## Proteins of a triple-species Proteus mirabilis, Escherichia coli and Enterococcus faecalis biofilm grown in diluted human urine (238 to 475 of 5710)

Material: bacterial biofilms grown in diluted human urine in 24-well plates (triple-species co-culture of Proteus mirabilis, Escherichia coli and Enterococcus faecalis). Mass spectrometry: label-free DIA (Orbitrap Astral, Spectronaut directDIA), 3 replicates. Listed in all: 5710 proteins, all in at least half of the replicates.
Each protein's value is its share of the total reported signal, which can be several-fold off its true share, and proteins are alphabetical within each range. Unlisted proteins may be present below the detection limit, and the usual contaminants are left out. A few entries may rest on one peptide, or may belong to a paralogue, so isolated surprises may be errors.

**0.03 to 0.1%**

| Id | Protein name | Organism |
| --- | --- | --- |
| ackA | Acetate kinase | Proteus mirabilis |
| araA | L-arabinose isomerase | Escherichia coli |
| argH | Argininosuccinate lyase | Proteus mirabilis |
| argR | Arginine repressor | Proteus mirabilis |
| arnA | Bifunctional polymyxin resistance protein ArnA | Proteus mirabilis |
| aroA | 3-phosphoshikimate 1-carboxyvinyltransferase | Proteus mirabilis |
| atpB | V-type ATP synthase beta chain | Enterococcus faecalis |
| atpF | ATP synthase subunit b | Proteus mirabilis |
| atpH | ATP synthase subunit delta | Proteus mirabilis |
| dapD | 2,3,4,5-tetrahydropyridine-2,6-dicarboxylate N-succinyltransferase | Proteus mirabilis |
| deoC | Deoxyribose-phosphate aldolase | Proteus mirabilis |
| efp | Elongation factor P | Proteus mirabilis |
| gadB | Glutamate decarboxylase beta | Escherichia coli |
| gcvP | Glycine dehydrogenase (decarboxylating) | Proteus mirabilis |
| gcvT | Aminomethyltransferase | Escherichia coli |
| glmM | Phosphoglucosamine mutase | Proteus mirabilis |
| grpE | Protein GrpE | Proteus mirabilis |
| hisS | Histidine--tRNA ligase | Proteus mirabilis |
| ileS | Isoleucine--tRNA ligase | Proteus mirabilis |
| infB | Translation initiation factor IF-2 | Proteus mirabilis |
| infC | Translation initiation factor IF-3 | Proteus mirabilis |
| iscS | Cysteine desulfurase IscS | Proteus mirabilis |
| kdsA | 2-dehydro-3-deoxyphosphooctonate aldolase | Proteus mirabilis |
| maeA | NAD-dependent malic enzyme | Proteus mirabilis |
| metE | 5-methyltetrahydropteroyltriglutamate--homocysteine methyltransferase | Escherichia coli |
| mgsA | Methylglyoxal synthase | Proteus mirabilis |
| mrpA | Major MR/P fimbria protein | Proteus mirabilis |
| nagB | Glucosamine-6-phosphate deaminase | Proteus mirabilis |
| nfuA | Fe/S biogenesis protein NfuA | Proteus mirabilis |
| pckA | Phosphoenolpyruvate carboxykinase (ATP) | Proteus mirabilis |
| pepQ | Xaa-Pro dipeptidase | Proteus mirabilis |
| pflB | Formate acetyltransferase 1 | Escherichia coli |
| ppa | Inorganic pyrophosphatase | Escherichia coli |
| ppc | Phosphoenolpyruvate carboxylase | Proteus mirabilis |
| purA | Adenylosuccinate synthetase | Proteus mirabilis |
| purC | Phosphoribosylaminoimidazole-succinocarboxamide synthase | Proteus mirabilis |
| pyrG | CTP synthase | Proteus mirabilis |
| rbfA | Ribosome-binding factor A | Proteus mirabilis |
| rplM | Large ribosomal subunit protein uL13 | Proteus mirabilis |
| rplR | Large ribosomal subunit protein uL18 | Proteus mirabilis |
| rplT | Large ribosomal subunit protein bL20 | Proteus mirabilis |
| rpsB | Small ribosomal subunit protein uS2 | Proteus mirabilis |
| rpsL | Small ribosomal subunit protein uS12 | Proteus mirabilis |
| rpsO | Small ribosomal subunit protein uS15 | Enterococcus faecalis |
| rpsO | Small ribosomal subunit protein uS15 | Proteus mirabilis |
| rpsP | Small ribosomal subunit protein bS16 | Enterococcus faecalis |
| rraA | Regulator of ribonuclease activity A | Proteus mirabilis |
| serS | Serine--tRNA ligase | Proteus mirabilis |
| tatA | Sec-independent protein translocase protein TatA | Proteus mirabilis |
| thiI | tRNA sulfurtransferase | Proteus mirabilis |
| thrS | Threonine--tRNA ligase | Proteus mirabilis |
| tnaA | Tryptophanase | Escherichia coli |
| tpiA | Triosephosphate isomerase | Proteus mirabilis |
| upp | Uracil phosphoribosyltransferase | Proteus mirabilis |
| WP_000025458.1 | succinate--CoA ligase subunit alpha |  |
| WP_000034375.1 | class II fructose-bisphosphate aldolase |  |
| WP_000034402.1 | cysteine synthase A |  |
| WP_000036723.1 | phosphopyruvate hydratase |  |
| WP_000045172.1 | uridine phosphorylase |  |
| WP_000052796.1 | alkyl hydroperoxide reductase subunit C |  |
| WP_000065253.1 | 50S ribosomal protein L19 |  |
| WP_000091149.1 | pyruvate kinase |  |
| WP_000098598.1 | transketolase |  |
| WP_000101055.1 | septum site-determining protein MinD |  |
| WP_000129551.1 | class I fructose-bisphosphate aldolase |  |
| WP_000130100.1 | 30S ribosomal protein S17 |  |
| WP_000135199.1 | 30S ribosomal protein S18 |  |
| WP_000135224.1 | 30S ribosomal protein S4 |  |
| WP_000211229.1 | FKBP-type peptidyl-prolyl cis-trans isomerase |  |
| WP_000257293.1 | stringent starvation protein SspA |  |
| WP_000301640.1 |  |  |
| WP_000444487.1 | NADP-dependent isocitrate dehydrogenase |  |
| WP_000462701.1 | aspartate transaminase |  |
| WP_000483379.1 | 7-alpha-hydroxysteroid dehydrogenase |  |
| WP_000506492.1 | enoyl-ACP reductase FabI |  |
| WP_000526706.1 | mannitol dehydrogenase family protein |  |
| WP_000555630.1 | iron/manganese ABC transporter substrate-binding protein SitA |  |
| WP_000567511.1 | adenosine deaminase |  |
| WP_000579833.1 | 50S ribosomal protein L3 |  |
| WP_000583405.1 | molecular chaperone HscC |  |
| WP_000627804.1 | autonomous glycyl radical cofactor GrcA |  |
| WP_000651600.1 | carbonate dehydratase |  |
| WP_000750139.1 | NADPH-dependent L-lysine N(6)-monooxygenase IucD |  |
| WP_000758956.1 | molecular chaperone Skp |  |
| WP_000780912.1 | glutaredoxin 2 |  |
| WP_000785834.1 | citrate synthase |  |
| WP_000800512.1 | bifunctional 4-hydroxy-2-oxoglutarate aldolase/2-dehydro-3-deoxy-phosphogluconate aldolase |  |
| WP_000801189.1 | Gfo/Idh/MocA family oxidoreductase |  |
| WP_000816471.1 | phosphopentomutase |  |
| WP_000818114.1 | translation elongation factor Ts |  |
| WP_000896498.1 | F0F1 ATP synthase subunit gamma |  |
| WP_000940121.1 | 30S ribosomal protein S5 |  |
| WP_000941212.1 | 50S ribosomal protein L16 |  |
| WP_000963501.1 | pyruvate dehydrogenase complex dihydrolipoyllysine-residue acetyltransferase |  |
| WP_001007140.1 | enterobactin biosynthesis bifunctional isochorismatase/aryl carrier protein EntB |  |
| WP_001144069.1 | 30S ribosomal protein S21 |  |
| WP_001162094.1 | DNA-directed RNA polymerase subunit alpha |  |
| WP_001181004.1 | 30S ribosomal protein S10 |  |
| WP_001181005.1 | 30S ribosomal protein S10 |  |
| WP_001181473.1 | 2-oxoglutarate dehydrogenase E1 component |  |
| WP_001196062.1 | 50S ribosomal protein L9 |  |
| WP_001198388.1 | trigger factor |  |
| WP_001216368.1 | 50S ribosomal protein L17 |  |
| WP_001235102.1 | ATP-dependent chaperone ClpB |  |
| WP_001269202.1 | kdo(2)-lipid A phosphoethanolamine 7''-transferase |  |
| WP_001295305.1 | 2,3-diphosphoglycerate-dependent phosphoglycerate mutase |  |
| WP_001295373.1 | cysteine desulfurase |  |
| WP_001295469.1 | 4-hydroxy-tetrahydrodipicolinate synthase |  |
| WP_001295775.1 | bifunctional aconitate hydratase 2/2-methylisocitrate dehydratase |  |
| WP_001298717.1 | acid-activated periplasmic chaperone HdeB |  |
| WP_001350462.1 |  |  |
| WP_001443233.1 | transcription-repair coupling factor |  |
| WP_002355013.1 | glutamyl aminopeptidase |  |
| WP_002357140.1 | MIP/aquaporin family protein |  |
| WP_002362049.1 | histidine--tRNA ligase |  |
| WP_002362168.1 | RIP metalloprotease RseP |  |
| WP_002363905.1 | V-type ATP synthase subunit K |  |
| WP_002365057.1 | cyclic di-AMP binding protein CbpA |  |
| WP_002366176.1 | fructose-specific PTS transporter subunit EIIC |  |
| WP_002367212.1 | alkyl hydroperoxide reductase subunit C |  |
| WP_002370392.1 | ABC transporter substrate-binding protein |  |
| WP_002375712.1 |  |  |
| WP_002379317.1 | lactate utilization protein C |  |
| WP_002388933.1 | bifunctional acetaldehyde-CoA/alcohol dehydrogenase |  |
| WP_002413493.1 |  |  |
| WP_002413785.1 |  |  |
| WP_002413819.1 |  |  |
| WP_004242594.1 | metal ABC transporter substrate-binding protein |  |
| WP_004242665.1 | ribose-phosphate diphosphokinase |  |
| WP_004242782.1 | septum site-determining protein MinD |  |
| WP_004242824.1 | Re/Si-specific NAD(P)(+) transhydrogenase subunit alpha |  |
| WP_004243002.1 | class II fumarate hydratase |  |
| WP_004243165.1 | Fe-S cluster assembly protein SufB |  |
| WP_004243203.1 | universal stress protein |  |
| WP_004243205.1 | universal stress protein |  |
| WP_004243246.1 | bifunctional acetaldehyde-CoA/alcohol dehydrogenase |  |
| WP_004243298.1 | DUF4822 domain-containing protein |  |
| WP_004243391.1 | IMP dehydrogenase |  |
| WP_004243414.1 | outer membrane protein assembly factor BamC |  |
| WP_004243415.1 | 4-hydroxy-tetrahydrodipicolinate synthase |  |
| WP_004243490.1 | sodium/proline symporter PutP |  |
| WP_004243573.1 | transcription antiterminator/RNA stability regulator CspE |  |
| WP_004243822.1 | cytoskeleton protein RodZ |  |
| WP_004243837.1 | aminopeptidase PepB |  |
| WP_004243978.1 | sodium/sugar symporter |  |
| WP_004244046.1 | Xaa-Pro aminopeptidase |  |
| WP_004244249.1 | peptidylprolyl isomerase B |  |
| WP_004244417.1 | succinate dehydrogenase iron-sulfur subunit |  |
| WP_004244521.1 | L-threonine dehydrogenase |  |
| WP_004244541.1 | GrxA family glutaredoxin |  |
| WP_004244550.1 | arginine ABC transporter substrate-binding protein |  |
| WP_004244576.1 | formate C-acetyltransferase |  |
| WP_004244779.1 | alanine--tRNA ligase |  |
| WP_004244802.1 | Na(+)-translocating NADH-quinone reductase subunit C |  |
| WP_004244804.1 | Na(+)-translocating NADH-quinone reductase subunit A |  |
| WP_004244807.1 | D-sedoheptulose 7-phosphate isomerase |  |
| WP_004244820.1 | glutathione synthase |  |
| WP_004244834.1 | YggL family protein |  |
| WP_004244952.1 | class II fructose-bisphosphate aldolase |  |
| WP_004244998.1 | RNA polymerase-binding protein DksA |  |
| WP_004245009.1 | ABC transporter substrate-binding protein |  |
| WP_004245023.1 | iron transporter |  |
| WP_004245038.1 | carbonate dehydratase |  |
| WP_004245082.1 | thioesterase family protein |  |
| WP_004245142.1 | preprotein translocase subunit YajC |  |
| WP_004245168.1 | bifunctional metallophosphatase/5'-nucleotidase |  |
| WP_004245218.1 | peroxide stress protein YaaA |  |
| WP_004245287.1 | Z-ring associated protein ZapG |  |
| WP_004245330.1 | rod shape-determining protein MreB |  |
| WP_004245378.1 | M48 family metallopeptidase |  |
| WP_004245456.1 | acetyl-CoA carboxylase carboxyl transferase subunit alpha |  |
| WP_004245586.1 | RNA polymerase sigma factor RpoD |  |
| WP_004245923.1 | bifunctional 4-hydroxy-2-oxoglutarate aldolase/2-dehydro-3-deoxy-phosphogluconate aldolase |  |
| WP_004246016.1 | N-acetylglucosamine-specific PTS transporter subunit IIBC |  |
| WP_004246040.1 | amino acid ABC transporter substrate-binding protein |  |
| WP_004246081.1 | transcriptional repressor MprA |  |
| WP_004246111.1 | dipeptidase PepE |  |
| WP_004246127.1 | uridine phosphorylase |  |
| WP_004246246.1 | transcription elongation factor GreA |  |
| WP_004246365.1 | branched-chain amino acid transaminase |  |
| WP_004246429.1 | 6-phosphofructokinase |  |
| WP_004246432.1 | envelope stress response regulator transcription factor CpxR |  |
| WP_004246627.1 | tryptophan--tRNA ligase |  |
| WP_004246662.1 | NADP-specific glutamate dehydrogenase |  |
| WP_004246792.1 | two-component system response regulator OmpR |  |
| WP_004246801.1 | glutamate--ammonia ligase |  |
| WP_004246853.1 | glutathione-disulfide reductase |  |
| WP_004246856.1 | RidA family protein |  |
| WP_004247010.1 | curved DNA-binding protein |  |
| WP_004247230.1 | peptidylprolyl isomerase |  |
| WP_004247442.1 | DsbA family protein |  |
| WP_004247590.1 | iron-sulfur cluster carrier protein ApbC |  |
| WP_004247605.1 | serine hydrolase |  |
| WP_004248168.1 | pyruvate kinase PykF |  |
| WP_004248391.1 | phosphate acetyltransferase |  |
| WP_004248507.1 | UDP-glucose 4-epimerase GalE |  |
| WP_004248535.1 | phosphoglycerate dehydrogenase |  |
| WP_004248935.1 | division/outer membrane stress-associated lipid-binding lipoprotein |  |
| WP_004248950.1 | energy-dependent translational throttle protein EttA |  |
| WP_004248982.1 | iron-containing alcohol dehydrogenase |  |
| WP_004248988.1 | tonB-system energizer ExbB |  |
| WP_004248998.1 | bifunctional 2',3'-cyclic-nucleotide 2'-phosphodiesterase/3'-nucleotidase |  |
| WP_004249470.1 | accessory factor UbiK family protein |  |
| WP_004249619.1 | NAD-dependent succinate-semialdehyde dehydrogenase |  |
| WP_004249797.1 | NirD/YgiW/YdeI family stress tolerance protein |  |
| WP_004249909.1 | nucleotide sugar dehydrogenase |  |
| WP_004250839.1 | NADP-dependent oxaloacetate-decarboxylating malate dehydrogenase |  |
| WP_004251467.1 | manganese/iron ABC transporter ATP-binding protein |  |
| WP_004252782.1 | fumarate reductase (quinol) flavoprotein subunit |  |
| WP_012367434.1 |  |  |
| WP_012367436.1 | molybdopterin adenylyltransferase |  |
| WP_012367442.1 |  |  |
| WP_012367443.1 | carbamoyl-phosphate synthase large subunit |  |
| WP_012367573.1 | outer membrane protein assembly factor BamD |  |
| WP_012367670.1 | peptidoglycan-associated lipoprotein Pal |  |
| WP_012367982.1 |  |  |
| WP_012368079.1 | D-amino-acid transaminase |  |
| WP_012368108.1 | PTS sugar transporter subunit IIB |  |
| WP_012368224.1 | small-conductance mechanosensitive channel MscS |  |
| WP_012368226.1 |  |  |
| WP_012368300.1 |  |  |
| WP_012368459.1 |  |  |
| WP_012368490.1 | amino acid aminotransferase |  |
| WP_012368523.1 |  |  |
| WP_012368587.1 | oligopeptidase A |  |
| WP_012368619.1 |  |  |
| WP_012368674.1 | 3-oxoacyl-ACP reductase FabG |  |
| WP_012368678.1 |  |  |
| WP_012368692.1 | DNA-processing protein DprA |  |
| WP_012368731.1 |  |  |
| WP_012368845.1 | isoprenoid biosynthesis glyoxalase ElbB |  |
| WP_012368878.1 | cag pathogenicity island Cag12 family protein |  |
| WP_012368879.1 | TrbM/KikA/MpfK family conjugal transfer protein |  |
| WP_012368885.1 | type IA DNA topoisomerase |  |
| WP_012368886.1 | H-NS family nucleoid-associated regulatory protein |  |
| WP_254892905.1 | nucleoid-associated protein HU-beta |  |
| wrbA | NAD(P)H dehydrogenase (quinone) | Escherichia coli |
| yjbJ | UPF0337 protein YjbJ | Escherichia coli |